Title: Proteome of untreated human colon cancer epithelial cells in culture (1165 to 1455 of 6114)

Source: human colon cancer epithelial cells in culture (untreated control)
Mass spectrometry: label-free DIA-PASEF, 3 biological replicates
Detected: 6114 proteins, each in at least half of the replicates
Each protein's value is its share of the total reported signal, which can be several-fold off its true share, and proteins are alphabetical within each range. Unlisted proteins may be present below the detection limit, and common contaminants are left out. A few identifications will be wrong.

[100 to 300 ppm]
AARSD1 (Alanyl-tRNA editing protein Aarsd1)
ABRAXAS2 (BRISC complex subunit Abraxas 2)
ACO1 (Cytoplasmic aconitate hydratase)
ACYP1 (Acylphosphatase-1)
AGFG1 (Arf-GAP domain and FG repeat-containing protein 1)
AGPS (Alkyldihydroxyacetonephosphate synthase, peroxisomal)
AHCTF1 (Protein ELYS)
AK1 (Adenylate kinase isoenzyme 1)
AKR1B1 (Aldo-keto reductase family 1 member B1)
ALDH2 (Aldehyde dehydrogenase, mitochondrial)
ANKRD50 (Ankyrin repeat domain-containing protein 50)
ANXA6 (Annexin A6)
AP2A1 (AP-2 complex subunit alpha-1)
AP2B1 (AP-2 complex subunit beta)
APMAP (Adipocyte plasma membrane-associated protein)
AQR (RNA helicase aquarius)
ARHGAP1 (Rho GTPase-activating protein 1)
ARL3 (ADP-ribosylation factor-like protein 3)
ATAD3A (ATPase family AAA domain-containing protein 3A)
ATXN10 (Ataxin-10)
BAX (Apoptosis regulator BAX)
BCAR1 (Breast cancer anti-estrogen resistance protein 1)
BLVRA (Biliverdin reductase A)
C2CD5 (C2 domain-containing protein 5)
CAPZA2 (F-actin-capping protein subunit alpha-2)
CAT (Catalase)
CBFB (Core-binding factor subunit beta)
CCDC86 (Coiled-coil domain-containing protein 86)
CDK2 (Cyclin-dependent kinase 2)
CDV3 (Protein CDV3 homolog)
CHCHD3 (MICOS complex subunit MIC19)
CHMP1A (Charged multivesicular body protein 1a)
CHTOP (Chromatin target of PRMT1 protein)
CIBAR1 (CBY1-interacting BAR domain-containing protein 1)
CLINT1 (Clathrin interactor 1)
CLPP (ATP-dependent Clp protease proteolytic subunit, mitochondrial)
CMBL (Carboxymethylenebutenolidase homolog)
CNBP (CCHC-type zinc finger nucleic acid binding protein)
COMT (Catechol O-methyltransferase)
COPA (Coatomer subunit alpha)
COPB2 (Coatomer subunit beta')
COPG1 (Coatomer subunit gamma-1)
COPS2 (COP9 signalosome complex subunit 2)
COPS4 (COP9 signalosome complex subunit 4)
CORO1B (Coronin-1B)
CORO1C (Coronin-1C)
COX5B (Cytochrome c oxidase subunit 5B, mitochondrial)
COX6B1 (Cytochrome c oxidase subunit 6B1)
CROCC (Rootletin)
CRYZ (Quinone oxidoreductase)
CST3 (Cystatin-C)
CSTF2 (Cleavage stimulation factor subunit 2)
CTBP1 (C-terminal-binding protein 1)
CTBP2 (C-terminal-binding protein 2)
CTNNA2 (Catenin alpha-2)
CTNNB1 (Catenin beta-1)
DDAH1 (N(G),N(G)-dimethylarginine dimethylaminohydrolase 1)
DDX24 (ATP-dependent RNA helicase DDX24)
DDX42 (ATP-dependent RNA helicase DDX42)
DHX30 (ATP-dependent RNA helicase DHX30)
DHX36 (ATP-dependent DNA/RNA helicase DHX36)
DIAPH1 (Protein diaphanous homolog 1)
DNAJA3 (DnaJ homolog subfamily A member 3, mitochondrial)
DNAJC8 (DnaJ homolog subfamily C member 8)
DOP1B (Protein DOP1B)
DPM1 (Dolichol-phosphate mannosyltransferase subunit 1)
DTYMK (Thymidylate kinase)
DYNC1H1 (Cytoplasmic dynein 1 heavy chain 1)
DYNC1I2 (Cytoplasmic dynein 1 intermediate chain 2)
DYNC1LI2 (Cytoplasmic dynein 1 light intermediate chain 2)
EBNA1BP2 (Probable rRNA-processing protein EBP2)
EDF1 (Endothelial differentiation-related factor 1)
EHD4 (EH domain-containing protein 4)
EIF3J (Eukaryotic translation initiation factor 3 subunit J)
ELMO3 (Engulfment and cell motility protein 3)
ELP1 (Elongator complex protein 1)
EMD (Emerin)
ENOSF1 (Mitochondrial enolase superfamily member 1)
EPHB4 (Ephrin type-B receptor 4)
EPPK1 (Epiplakin)
EPS8 (Epidermal growth factor receptor kinase substrate 8)
ERLIN2 (Erlin-2)
ERP44 (Endoplasmic reticulum resident protein 44)
FAF2 (FAS-associated factor 2)
FAM162A (Protein FAM162A)
FAM3C (Protein FAM3C)
FDFT1 (Squalene synthase)
FECH (Ferrochelatase, mitochondrial)
FIP1L1 (Pre-mRNA 3'-end-processing factor FIP1)
FKBP2 (Peptidyl-prolyl cis-trans isomerase FKBP2)
GAR1 (H/ACA ribonucleoprotein complex subunit 1)
GCC2 (GRIP and coiled-coil domain-containing protein 2)
GINS1 (DNA replication complex GINS protein PSF1)
GNAI1 (Guanine nucleotide-binding protein G(i) subunit alpha-1)
GNG12 (Guanine nucleotide-binding protein G(I)/G(S)/G(O) subunit gamma-12)
GNPDA1 (Glucosamine-6-phosphate deaminase 1)
GPS1 (COP9 signalosome complex subunit 1)
GRSF1 (G-rich sequence factor 1)
GTF2I (General transcription factor II-I)
HEXB (Beta-hexosaminidase subunit beta)
HEXIM2 (Protein HEXIM2)
HK1 (Hexokinase-1)
HLA-A (HLA class I histocompatibility antigen, A alpha chain)
HMGA2 (High mobility group protein HMGI-C)
HMGN2 (Non-histone chromosomal protein HMG-17)
HNRNPUL1 (Heterogeneous nuclear ribonucleoprotein U-like protein 1)
HSBP1 (Heat shock factor-binding protein 1)
HSD17B12 (Very-long-chain 3-oxoacyl-CoA reductase)
HSD17B4 (Peroxisomal multifunctional enzyme type 2)
IGF2BP2 (Insulin-like growth factor 2 mRNA-binding protein 2)
IPO9 (Importin-9)
ITGA6 (Integrin alpha-6)
ITGB4 (Integrin beta-4)
KPNA6 (Importin subunit alpha-7)
KRAS (GTPase KRas)
KRT7 (Keratin, type II cytoskeletal 7)
LAMC2 (Laminin subunit gamma-2)
LARP4 (La-related protein 4)
LBR (Delta(14)-sterol reductase LBR)
LETM1 (Mitochondrial proton/calcium exchanger protein)
LGALS3 (Galectin-3)
LIG1 (DNA ligase 1)
LIG3 (DNA ligase 3)
LIMA1 (LIM domain and actin-binding protein 1)
LIN7C (Protein lin-7 homolog C)
LONP1 (Lon protease homolog, mitochondrial)
LRRC47 (Leucine-rich repeat-containing protein 47)
LUC7L3 (Luc7-like protein 3)
MANF (Mesencephalic astrocyte-derived neurotrophic factor)
MAP2K4 (Dual specificity mitogen-activated protein kinase kinase 4)
MAP3K7 (Mitogen-activated protein kinase kinase kinase 7)
ME2 (NAD-dependent malic enzyme, mitochondrial)
MFAP1 (Microfibrillar-associated protein 1)
MGA (MAX gene-associated protein)
MOB1B (MOB kinase activator 1B)
MOV10 (Helicase MOV-10)
MPP7 (MAGUK p55 subfamily member 7)
MRPS18B (Small ribosomal subunit protein mS40)
MRPS23 (Small ribosomal subunit protein mS23)
MRPS28 (Small ribosomal subunit protein bS1m)
MRPS35 (Small ribosomal subunit protein mS35)
MRPS9 (Small ribosomal subunit protein uS9m)
MRTO4 (mRNA turnover protein 4 homolog)
MT-CO2 (Cytochrome c oxidase subunit 2)
MTREX (Exosome RNA helicase MTR4)
MVP (Major vault protein)
MYBBP1A (Myb-binding protein 1A)
MYOF (Myoferlin)
NAA50 (N-alpha-acetyltransferase 50)
NANS (N-acetylneuraminate-9-phosphate synthase)
NAPA (Alpha-soluble NSF attachment protein)
NCAPD3 (Condensin-2 complex subunit D3)
NCOA7 (Nuclear receptor coactivator 7)
NDUFA10 (NADH dehydrogenase [ubiquinone] 1 alpha subcomplex subunit 10, mitochondrial)
NDUFA5 (NADH dehydrogenase [ubiquinone] 1 alpha subcomplex subunit 5)
NDUFA8 (NADH dehydrogenase [ubiquinone] 1 alpha subcomplex subunit 8)
NEK9 (Serine/threonine-protein kinase Nek9)
NIP7 (60S ribosome subunit biogenesis protein NIP7 homolog)
NOB1 (RNA-binding protein NOB1)
NRBP1 (Nuclear receptor-binding protein)
NSA2 (Ribosome biogenesis protein NSA2 homolog)
NSF (Vesicle-fusing ATPase)
NSUN2 (RNA cytosine C(5)-methyltransferase NSUN2)
NT5DC1 (5'-nucleotidase domain-containing protein 1)
NUP43 (Nucleoporin Nup43)
NUP54 (Nucleoporin p54)
NUP93 (Nuclear pore complex protein Nup93)
OGDH (2-oxoglutarate dehydrogenase complex component E1)
OGFR (Opioid growth factor receptor)
PABPC4 (Polyadenylate-binding protein 4)
PAIP2 (Polyadenylate-binding protein-interacting protein 2)
PALLD (Palladin)
PAXBP1 (PAX3- and PAX7-binding protein 1)
PBK (Lymphokine-activated killer T-cell-originated protein kinase)
PDCD6 (Programmed cell death protein 6)
PDE12 (2',5'-phosphodiesterase 12)
PDLIM5 (PDZ and LIM domain protein 5)
PDLIM7 (PDZ and LIM domain protein 7)
PEPD (Xaa-Pro dipeptidase)
PFDN6 (Prefoldin subunit 6)
PFKM (ATP-dependent 6-phosphofructokinase, muscle type)
PGM1 (Phosphoglucomutase-1)
PGM3 (Phosphoacetylglucosamine mutase)
PHPT1 (14 kDa phosphohistidine phosphatase)
PKD2L1 (Polycystin-2-like protein 1)
PLOD1 (Procollagen-lysine,2-oxoglutarate 5-dioxygenase 1)
PLPBP (Pyridoxal phosphate homeostasis protein)
PLS3 (Plastin-3)
PPAT (Amidophosphoribosyltransferase)
PPIH (Peptidyl-prolyl cis-trans isomerase H)
PPIL4 (Peptidyl-prolyl cis-trans isomerase-like 4)
PPP1CC (Serine/threonine-protein phosphatase PP1-gamma catalytic subunit)
PPP3R1 (Calcineurin subunit B type 1)
PPP5C (Serine/threonine-protein phosphatase 5)
PRKCA (Protein kinase C alpha type)
PRPF6 (Pre-mRNA-processing factor 6)
PSMD14 (26S proteasome non-ATPase regulatory subunit 14)
PSMD5 (26S proteasome non-ATPase regulatory subunit 5)
PSMD9 (26S proteasome non-ATPase regulatory subunit 9)
PSPC1 (Paraspeckle component 1)
PTPA (Serine/threonine-protein phosphatase 2A activator)
PTPN1 (Tyrosine-protein phosphatase non-receptor type 1)
PWP2 (Periodic tryptophan protein 2 homolog)
PYCR2 (Pyrroline-5-carboxylate reductase 2)
QTRT2 (Queuine tRNA-ribosyltransferase accessory subunit 2)
RAB18 (Ras-related protein Rab-18)
RAB21 (Ras-related protein Rab-21)
RAD23A (UV excision repair protein RAD23 homolog A)
RBBP5 (Retinoblastoma-binding protein 5)
RBM10 (RNA-binding protein 10)
RBM4B (RNA-binding protein 4B)
RDX (Radixin)
RFC5 (Replication factor C subunit 5)
RGS10 (Regulator of G-protein signaling 10)
RIDA (2-iminobutanoate/2-iminopropanoate deaminase)
RPA2 (Replication protein A 32 kDa subunit)
RPL35A (Large ribosomal subunit protein eL33)
RPL36A (Large ribosomal subunit protein eL42)
RPL7L1 (Ribosomal protein uL30-like)
RPS6KA1 (Ribosomal protein S6 kinase alpha-1)
RRP1 (Ribosomal RNA processing protein 1 homolog A)
RRP9 (U3 small nucleolar RNA-interacting protein 2)
RRS1 (Ribosome biogenesis regulatory protein homolog)
RTCB (RNA-splicing ligase RtcB homolog)
RUFY2 (RUN and FYVE domain-containing protein 2)
S100A16 (Protein S100-A16)
SAP18 (Histone deacetylase complex subunit SAP18)
SCP2 (Sterol carrier protein 2)
SEC23B (Protein transport protein Sec23B)
SEC23IP (SEC23-interacting protein)
SEH1L (Nucleoporin SEH1)
SETD7 (Histone-lysine N-methyltransferase SETD7)
SH3GL1 (Endophilin-A2)
SH3KBP1 (SH3 domain-containing kinase-binding protein 1)
SKIC8 (Superkiller complex protein 8)
SMARCA5 (SWI/SNF-related matrix-associated actin-dependent regulator of chromatin subfamily A member 5)
SMARCC1 (SWI/SNF complex subunit SMARCC1)
SMN1 (Survival motor neuron protein)
SMNDC1 (Survival of motor neuron-related-splicing factor 30)
SNRPB2 (U2 small nuclear ribonucleoprotein B'')
SNW1 (SNW domain-containing protein 1)
SNX1 (Sorting nexin-1)
SON (Protein SON)
SPATS2L (SPATS2-like protein)
SRCAP (Helicase SRCAP)
SRP54 (Signal recognition particle subunit SRP54)
SRRT (Serrate RNA effector molecule homolog)
SRSF11 (Serine/arginine-rich splicing factor 11)
SRSF3 (Serine/arginine-rich splicing factor 3)
SRXN1 (Sulfiredoxin-1)
STK24 (Serine/threonine-protein kinase 24)
SULT1A1 (Sulfotransferase 1A1)
SYAP1 (Synapse-associated protein 1)
TADA2A (Transcriptional adapter 2-alpha)
TCEA1 (Transcription elongation factor A protein 1)
TERF2IP (Telomeric repeat-binding factor 2-interacting protein 1)
TIAL1 (Nucleolysin TIAR)
TIGAR (Fructose-2,6-bisphosphatase TIGAR)
TIMM50 (Mitochondrial import inner membrane translocase subunit TIM50)
TMA16 (Translation machinery-associated protein 16)
TMED8 (Protein TMED8)
TOE1 (Target of EGR1 protein 1)
TOR1AIP1 (Torsin-1A-interacting protein 1)
TRIP6 (Thyroid receptor-interacting protein 6)
TSC22D1 (TSC22 domain family protein 1)
TSNAX (Translin-associated protein X)
TXNRD1 (Thioredoxin reductase 1, cytoplasmic)
TYMS (Thymidylate synthase)
U2SURP (U2 snRNP-associated SURP motif-containing protein)
UBA2 (SUMO-activating enzyme subunit 2)
UBAP2 (Ubiquitin-associated protein 2)
UBQLN1 (Ubiquilin-1)
UGGT1 (UDP-glucose:glycoprotein glucosyltransferase 1)
UHRF1 (E3 ubiquitin-protein ligase UHRF1)
UPF1 (Regulator of nonsense transcripts 1)
UQCRB (Cytochrome b-c1 complex subunit 7)
UROD (Uroporphyrinogen decarboxylase)
USO1 (General vesicular transport factor p115)
USP10 (Ubiquitin carboxyl-terminal hydrolase 10)
USP14 (Ubiquitin carboxyl-terminal hydrolase 14)
USP39 (Ubiquitin carboxyl-terminal hydrolase 39)
USP48 (Ubiquitin carboxyl-terminal hydrolase 48)
UTP15 (U3 small nucleolar RNA-associated protein 15 homolog)
VASP (Vasodilator-stimulated phosphoprotein)
VPS29 (Vacuolar protein sorting-associated protein 29)
VSNL1 (Visinin-like protein 1)
WAPL (Wings apart-like protein homolog)
ZC3H15 (Zinc finger CCCH domain-containing protein 15)
ZCCHC8 (Zinc finger CCHC domain-containing protein 8)
ZRANB2 (Zinc finger Ran-binding domain-containing protein 2)
ZZZ3 (ZZ-type zinc finger-containing protein 3)